## GPC4 – Glypican 4 in Equus caballus [A0A3Q2GS47]

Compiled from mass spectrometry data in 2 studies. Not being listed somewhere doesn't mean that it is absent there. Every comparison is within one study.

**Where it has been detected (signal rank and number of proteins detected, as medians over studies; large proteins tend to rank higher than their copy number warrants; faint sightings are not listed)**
superficial digital flexor tendon	no. 1200 of 4600 (1 study)
deep digital flexor tendon	no. 1300 of 3900 (1 study)
common digital extensor tendon	no. 1500 of 3800 (1 study)
left atrium	no. 3200 of 4500 (1 study)